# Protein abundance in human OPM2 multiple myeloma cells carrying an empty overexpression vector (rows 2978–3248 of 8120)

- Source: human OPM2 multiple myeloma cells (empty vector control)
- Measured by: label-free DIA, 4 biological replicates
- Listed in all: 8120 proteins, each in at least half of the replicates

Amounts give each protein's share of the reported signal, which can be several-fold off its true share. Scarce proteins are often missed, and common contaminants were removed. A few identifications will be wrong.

- GEMIN6, Gem-associated protein 6; 36 ppm
- KDM3B, Lysine-specific demethylase 3B; 36 ppm
- SBDS, Ribosome maturation protein SBDS; 36 ppm
- PRPSAP1, Phosphoribosyl pyrophosphate synthase-associated protein 1; 36 ppm
- GTF2A1, Transcription initiation factor IIA subunit 1; 36 ppm
- TNRC6A, Trinucleotide repeat-containing gene 6A protein; 36 ppm
- MRPS16, Small ribosomal subunit protein bS16m; 36 ppm
- RUNX2, Runt-related transcription factor 2; 36 ppm
- NDUFC2, NADH dehydrogenase [ubiquinone] 1 subunit C2; 36 ppm
- CACTIN, Splicing factor Cactin; 36 ppm
- NDUFB9, NADH dehydrogenase [ubiquinone] 1 beta subcomplex subunit 9; 36 ppm
- PLOD2, Procollagen-lysine,2-oxoglutarate 5-dioxygenase 2; 36 ppm
- SCD, Stearoyl-CoA desaturase; 36 ppm
- ARL1, ADP-ribosylation factor-like protein 1; 36 ppm
- DECR2, Peroxisomal 2,4-dienoyl-CoA reductase [(3E)-enoyl-CoA-producing]; 36 ppm
- ASS1, Argininosuccinate synthase; 36 ppm
- STK17B, Serine/threonine-protein kinase 17B; 36 ppm
- VPS37A, Vacuolar protein sorting-associated protein 37A; 36 ppm
- NCOR1, Nuclear receptor corepressor 1; 36 ppm
- PRPF39, Pre-mRNA-processing factor 39; 36 ppm
- ICAM1, Intercellular adhesion molecule 1; 36 ppm
- TACC3, Transforming acidic coiled-coil-containing protein 3; 35 ppm
- MRPS35, Small ribosomal subunit protein mS35; 35 ppm
- CLPX, ATP-dependent clpX-like chaperone, mitochondrial; 35 ppm
- CYBA, Cytochrome b-245 light chain; 35 ppm
- NUDCD2, NudC domain-containing protein 2; 35 ppm
- HDAC7, Histone deacetylase 7; 35 ppm
- URB1, Nucleolar pre-ribosomal-associated protein 1; 35 ppm
- TXN2, Thioredoxin, mitochondrial; 35 ppm
- WASF2, Actin-binding protein WASF2; 35 ppm
- METTL13, eEF1A lysine and N-terminal methyltransferase; 35 ppm
- SPR, Sepiapterin reductase; 35 ppm
- MT-ATP8, ATP synthase F(0) complex subunit 8; 35 ppm
- RBBP9, Serine hydrolase RBBP9; 35 ppm
- VIRMA, Protein virilizer homolog; 35 ppm
- KIF11, Kinesin-like protein KIF11; 35 ppm
- POLR2G, DNA-directed RNA polymerase II subunit RPB7; 35 ppm
- MYO5B, Unconventional myosin-Vb; 35 ppm
- GALK2, N-acetylgalactosamine kinase; 35 ppm
- DCTN3, Dynactin subunit 3; 35 ppm
- ITPR3, Inositol 1,4,5-trisphosphate-gated calcium channel ITPR3; 35 ppm
- CERT1, Ceramide transfer protein; 35 ppm
- CDK10, Cyclin-dependent kinase 10; 35 ppm
- ELL, RNA polymerase II elongation factor ELL; 35 ppm
- PHKG2, Phosphorylase b kinase gamma catalytic chain, liver/testis isoform; 35 ppm
- WAC, WW domain-containing adapter protein with coiled-coil; 35 ppm
- PIP5K1A, Phosphatidylinositol 4-phosphate 5-kinase type-1 alpha; 35 ppm
- COMTD1, Catechol O-methyltransferase domain-containing protein 1; 35 ppm
- DCAF6, DDB1- and CUL4-associated factor 6; 35 ppm
- KIF2C, Kinesin-like protein KIF2C; 35 ppm
- MBP, Myelin basic protein; 35 ppm
- URI1, Unconventional prefoldin RPB5 interactor 1; 35 ppm
- VPS39, Vam6/Vps39-like protein; 35 ppm
- PHC2, Polyhomeotic-like protein 2; 35 ppm
- EPS15, Epidermal growth factor receptor substrate 15; 35 ppm
- USF1, Upstream stimulatory factor 1; 35 ppm
- DNM3, Dynamin-3; 35 ppm
- CHMP7, Charged multivesicular body protein 7; 35 ppm
- NCAPH, Condensin complex subunit 2; 35 ppm
- GMEB2, Glucocorticoid modulatory element-binding protein 2; 35 ppm
- UBL4A, Ubiquitin-like protein 4A; 35 ppm
- METTL25B, Methyltransferase-like protein 25B; 35 ppm
- CBLL1, E3 ubiquitin-protein ligase Hakai; 35 ppm
- SUPV3L1, ATP-dependent RNA helicase SUPV3L1, mitochondrial; 35 ppm
- PLA2G15, Lysosomal phospholipase A and acyltransferase; 35 ppm
- MTCL1, Microtubule cross-linking factor 1; 35 ppm
- PPOX, Protoporphyrinogen oxidase; 35 ppm
- PHKB, Phosphorylase b kinase regulatory subunit beta; 35 ppm
- COMMD8, COMM domain-containing protein 8; 35 ppm
- RPS6KB2, Ribosomal protein S6 kinase beta-2; 35 ppm
- RIF1, Telomere-associated protein RIF1; 35 ppm
- FAM136A, Protein FAM136A; 35 ppm
- PDCL3, Phosducin-like protein 3; 35 ppm
- RCL1, RNA 3'-terminal phosphate cyclase-like protein; 35 ppm
- CLP1, Polyribonucleotide 5'-hydroxyl-kinase Clp1; 35 ppm
- LRRC58, Leucine-rich repeat-containing protein 58; 35 ppm
- CPQ, Carboxypeptidase Q; 35 ppm
- NMD3, 60S ribosomal export protein NMD3; 35 ppm
- CCDC86, Coiled-coil domain-containing protein 86; 35 ppm
- SLC25A4, ADP/ATP translocase 1; 35 ppm
- PELO, Protein pelota homolog; 35 ppm
- MRPS18A, Large ribosomal subunit protein mL66; 35 ppm
- C11orf98, Uncharacterized protein C11orf98; 35 ppm
- GNAI3, Guanine nucleotide-binding protein G(i) subunit alpha-3; 35 ppm
- MPPED2, Metallophosphoesterase MPPED2; 34 ppm
- REPIN1, DNA-binding protein REPIN1; 34 ppm
- GLA, Alpha-galactosidase A; 34 ppm
- MRPL19, Large ribosomal subunit protein bL19m; 34 ppm
- SQOR, Sulfide:quinone oxidoreductase, mitochondrial; 34 ppm
- MRPS9, Small ribosomal subunit protein uS9m; 34 ppm
- NEK7, Serine/threonine-protein kinase Nek7; 34 ppm
- AKT2, RAC-beta serine/threonine-protein kinase; 34 ppm
- UBE2A, Ubiquitin-conjugating enzyme E2 A; 34 ppm
- MED14, Mediator of RNA polymerase II transcription subunit 14; 34 ppm
- EPB41L1, Band 4.1-like protein 1; 34 ppm
- GPD2, Glycerol-3-phosphate dehydrogenase, mitochondrial; 34 ppm
- FLI1, Friend leukemia integration 1 transcription factor; 34 ppm
- RDH13, Retinol dehydrogenase 13; 34 ppm
- BICD2, Protein bicaudal D homolog 2; 34 ppm
- CUSTOS, Protein CUSTOS; 34 ppm
- ERMP1, Endoplasmic reticulum metallopeptidase 1; 34 ppm
- HIP1R, Huntingtin-interacting protein 1-related protein; 34 ppm
- NUDT16, U8 snoRNA-decapping enzyme; 34 ppm
- ASMTL, Probable bifunctional dTTP/UTP pyrophosphatase/methyltransferase protein; 34 ppm
- MTMR11, Myotubularin-related protein 11; 34 ppm
- CUL4A, Cullin-4A; 34 ppm
- MKI67, Proliferation marker protein Ki-67; 34 ppm
- OTULIN, Ubiquitin thioesterase otulin; 34 ppm
- POLR3C, DNA-directed RNA polymerase III subunit RPC3; 34 ppm
- NADK2, NAD kinase 2, mitochondrial; 34 ppm
- COMMD3, COMM domain-containing protein 3; 34 ppm
- PPP2R5D, Serine/threonine-protein phosphatase 2A 56 kDa regulatory subunit delta isoform; 34 ppm
- HOMER1, Homer protein homolog 1; 34 ppm
- CMSS1, Protein CMSS1; 34 ppm
- CHEK2, Serine/threonine-protein kinase Chk2; 34 ppm
- NECAP1, Adaptin ear-binding coat-associated protein 1; 34 ppm
- NCAPG, Condensin complex subunit 3; 34 ppm
- CD2AP, CD2-associated protein; 34 ppm
- OARD1, ADP-ribose glycohydrolase OARD1; 34 ppm
- MRPL18, Large ribosomal subunit protein uL18m; 34 ppm
- BUD23, 18S rRNA (guanine-N(7))-methyltransferase; 34 ppm
- HSD17B8, (3R)-3-hydroxyacyl-CoA dehydrogenase; 34 ppm
- TMED8, Protein TMED8; 34 ppm
- GCLC, Glutamate--cysteine ligase catalytic subunit; 34 ppm
- HMG20A, High mobility group protein 20A; 34 ppm
- GFM2, Ribosome-releasing factor 2, mitochondrial; 34 ppm
- HCFC2, Host cell factor 2; 34 ppm
- DPY19L1, Protein C-mannosyl-transferase DPY19L1; 34 ppm
- ACSF3, Malonate--CoA ligase ACSF3, mitochondrial; 34 ppm
- CD151, CD151 antigen; 34 ppm
- UBE2J1, Ubiquitin-conjugating enzyme E2 J1; 34 ppm
- CEP104, Centrosomal protein of 104 kDa; 34 ppm
- PSMB5, Proteasome subunit beta type-5; 34 ppm
- SEC24B, Protein transport protein Sec24B; 34 ppm
- EIF2AK2, Interferon-induced, double-stranded RNA-activated protein kinase; 34 ppm
- NAPRT, Nicotinate phosphoribosyltransferase; 34 ppm
- RAB27A, Ras-related protein Rab-27A; 34 ppm
- LHPP, Phospholysine phosphohistidine inorganic pyrophosphate phosphatase; 34 ppm
- CKS2, Cyclin-dependent kinases regulatory subunit 2; 34 ppm
- RNASET2, Ribonuclease T2; 34 ppm
- NDUFB8, NADH dehydrogenase [ubiquinone] 1 beta subcomplex subunit 8, mitochondrial; 34 ppm
- POU2F1, POU domain, class 2, transcription factor 1; 34 ppm
- CWC27, Spliceosome-associated protein CWC27 homolog; 34 ppm
- MAZ, Myc-associated zinc finger protein; 33 ppm
- GOLGA3, Golgin subfamily A member 3; 33 ppm
- SLAIN2, SLAIN motif-containing protein 2; 33 ppm
- OPTN, Optineurin; 33 ppm
- DHX30, ATP-dependent RNA helicase DHX30; 33 ppm
- MIB1, E3 ubiquitin-protein ligase MIB1; 33 ppm
- MPHOSPH6, M-phase phosphoprotein 6; 33 ppm
- ARFGAP3, ADP-ribosylation factor GTPase-activating protein 3; 33 ppm
- ETFDH, Electron transfer flavoprotein-ubiquinone oxidoreductase, mitochondrial; 33 ppm
- KIF21A, Kinesin-like protein KIF21A; 33 ppm
- GNL2, Nucleolar GTP-binding protein 2; 33 ppm
- PRDM1, PR domain zinc finger protein 1; 33 ppm
- ZNF330, Zinc finger protein 330; 33 ppm
- ARMC1, Armadillo repeat-containing protein 1; 33 ppm
- DNAJC13, DnaJ homolog subfamily C member 13; 33 ppm
- GTF2B, Transcription initiation factor IIB; 33 ppm
- INTS3, Integrator complex subunit 3; 33 ppm
- DPM3, Dolichol-phosphate mannosyltransferase subunit 3; 33 ppm
- DHX38, Pre-mRNA-splicing factor ATP-dependent RNA helicase PRP16; 33 ppm
- ISG20L2, Interferon-stimulated 20 kDa exonuclease-like 2; 33 ppm
- DOK1, Docking protein 1; 33 ppm
- MORC2, ATPase MORC2; 33 ppm
- ACACA, Acetyl-CoA carboxylase 1; 33 ppm
- MRPS26, Small ribosomal subunit protein mS26; 33 ppm
- GAK, Cyclin-G-associated kinase; 33 ppm
- METTL3, N(6)-adenosine-methyltransferase catalytic subunit METTL3; 33 ppm
- MAIP1, m-AAA protease-interacting protein 1, mitochondrial; 33 ppm
- PPP1R13L, RelA-associated inhibitor; 33 ppm
- CTDP1, RNA polymerase II subunit A C-terminal domain phosphatase; 33 ppm
- ZMAT2, Zinc finger matrin-type protein 2; 33 ppm
- URB2, Unhealthy ribosome biogenesis protein 2 homolog; 33 ppm
- HELZ, Probable helicase with zinc finger domain; 33 ppm
- ANKRD17, Ankyrin repeat domain-containing protein 17; 33 ppm
- AFAP1L2, Actin filament-associated protein 1-like 2; 33 ppm
- VAC14, Protein VAC14 homolog; 33 ppm
- STX8, Syntaxin-8; 33 ppm
- ZCCHC3, Zinc finger CCHC domain-containing protein 3; 33 ppm
- SHC1, SHC-transforming protein 1; 33 ppm
- MRPS25, Small ribosomal subunit protein mS25; 33 ppm
- GSN, Gelsolin; 33 ppm
- MOB4, MOB-like protein phocein; 33 ppm
- ETV6, Transcription factor ETV6; 33 ppm
- POLRMT, DNA-directed RNA polymerase, mitochondrial; 33 ppm
- BAK1, Bcl-2 homologous antagonist/killer; 33 ppm
- DUSP3, Dual specificity protein phosphatase 3; 33 ppm
- PSMG3, Proteasome assembly chaperone 3; 33 ppm
- USP47, Ubiquitin carboxyl-terminal hydrolase 47; 33 ppm
- ITSN2, Intersectin-2; 33 ppm
- SPAG9, C-Jun-amino-terminal kinase-interacting protein 4; 33 ppm
- ATP6V1C1, V-type proton ATPase subunit C 1; 33 ppm
- CMTR1, Cap-specific mRNA (nucleoside-2'-O-)-methyltransferase 1; 33 ppm
- VMP1, Vacuole membrane protein 1; 33 ppm
- KTN1, Kinectin; 33 ppm
- CCDC50, Coiled-coil domain-containing protein 50; 33 ppm
- DDB2, DNA damage-binding protein 2; 33 ppm
- EXOC2, Exocyst complex component 2; 33 ppm
- BAG1, BAG family molecular chaperone regulator 1; 33 ppm
- CCDC9, Coiled-coil domain-containing protein 9; 33 ppm
- EIF2D, Eukaryotic translation initiation factor 2D; 33 ppm
- NOP16, Nucleolar protein 16; 33 ppm
- AUP1, Lipid droplet-regulating VLDL assembly factor AUP1; 33 ppm
- LDB1, LIM domain-binding protein 1; 33 ppm
- GGA3, ADP-ribosylation factor-binding protein GGA3; 33 ppm
- NHLRC2, NHL repeat-containing protein 2; 33 ppm
- SCAF4, SR-related and CTD-associated factor 4; 33 ppm
- TBCEL, Tubulin-specific chaperone cofactor E-like protein; 33 ppm
- TSR2, Pre-rRNA-processing protein TSR2 homolog; 33 ppm
- DEPTOR, DEP domain-containing mTOR-interacting protein; 32 ppm
- TRUB1, Pseudouridylate synthase TRUB1; 32 ppm
- DMD, Dystrophin; 32 ppm
- ACTR10, Actin-related protein 10; 32 ppm
- UQCC6, Ubiquinol-cytochrome c reductase complex assembly factor 6; 32 ppm
- ARID1B, AT-rich interactive domain-containing protein 1B; 32 ppm
- DMAP1, DNA methyltransferase 1-associated protein 1; 32 ppm
- RAB1A, Ras-related protein Rab-1A; 32 ppm
- STING1, Stimulator of interferon genes protein; 32 ppm
- MED20, Mediator of RNA polymerase II transcription subunit 20; 32 ppm
- SYF2, Pre-mRNA-splicing factor SYF2; 32 ppm
- USP42, Ubiquitin carboxyl-terminal hydrolase 42; 32 ppm
- RBPJ, Recombining binding protein suppressor of hairless; 32 ppm
- OSTC, Oligosaccharyltransferase complex subunit OSTC; 32 ppm
- SSU72, RNA polymerase II subunit A C-terminal domain phosphatase SSU72; 32 ppm
- NDUFS5, NADH dehydrogenase [ubiquinone] iron-sulfur protein 5; 32 ppm
- PHAX, Phosphorylated adapter RNA export protein; 32 ppm
- KANSL1, KAT8 regulatory NSL complex subunit 1; 32 ppm
- SUN2, SUN domain-containing protein 2; 32 ppm
- LZIC, Protein LZIC; 32 ppm
- AAK1, AP2-associated protein kinase 1; 32 ppm
- WDR46, WD repeat-containing protein 46; 32 ppm
- KDM5A, Lysine-specific demethylase 5A; 32 ppm
- FDX1, Adrenodoxin, mitochondrial; 32 ppm
- HSDL1, Inactive hydroxysteroid dehydrogenase-like protein 1; 32 ppm
- DCUN1D5, DCN1-like protein 5; 32 ppm
- PPP2R1B, Serine/threonine-protein phosphatase 2A 65 kDa regulatory subunit A beta isoform; 32 ppm
- STRN, Striatin; 32 ppm
- CBR4, 3-oxoacyl-[acyl-carrier-protein] reductase; 32 ppm
- HS1BP3, HCLS1-binding protein 3; 32 ppm
- CBX8, Chromobox protein homolog 8; 32 ppm
- MLF2, Myeloid leukemia factor 2; 32 ppm
- LNPEP, Leucyl-cystinyl aminopeptidase; 32 ppm
- NPC1, NPC intracellular cholesterol transporter 1; 32 ppm
- KIN, DNA/RNA-binding protein KIN17; 32 ppm
- BIRC3, Baculoviral IAP repeat-containing protein 3; 32 ppm
- CYREN, Cell cycle regulator of non-homologous end joining; 32 ppm
- ERGIC3, Endoplasmic reticulum-Golgi intermediate compartment protein 3; 32 ppm
- SNAP29, Synaptosomal-associated protein 29; 32 ppm
- RCOR3, REST corepressor 3; 32 ppm
- MTM1, Myotubularin; 32 ppm
- ITM2C, Integral membrane protein 2C; 32 ppm
- NRBP1, Nuclear receptor-binding protein; 32 ppm
- SCAMP4, Secretory carrier-associated membrane protein 4; 32 ppm
- RNF214, RING finger protein 214; 32 ppm
- CRADD, Death domain-containing protein CRADD; 32 ppm
- UNC45A, Protein unc-45 homolog A; 32 ppm
- AUH, Methylglutaconyl-CoA hydratase, mitochondrial; 32 ppm
- SPOUT1, 28S rRNA (uridine-N(3))-methyltransferase; 32 ppm
- CRBN, Protein cereblon; 32 ppm
- SNX17, Sorting nexin-17; 32 ppm
- ALDH3A2, Aldehyde dehydrogenase family 3 member A2; 32 ppm
- C9orf78, Splicing factor C9orf78; 32 ppm
- JAK1, Tyrosine-protein kinase JAK1; 32 ppm
- RALGAPB, Ral GTPase-activating protein subunit beta; 32 ppm
- COPS7A, COP9 signalosome complex subunit 7a; 32 ppm
- STK38, Serine/threonine-protein kinase 38; 32 ppm
- DDX20, Probable ATP-dependent RNA helicase DDX20; 32 ppm
- CD38, ADP-ribosyl cyclase/cyclic ADP-ribose hydrolase 1; 32 ppm
- TXNRD2, Thioredoxin reductase 2, mitochondrial; 32 ppm
- MOGS, Mannosyl-oligosaccharide glucosidase; 32 ppm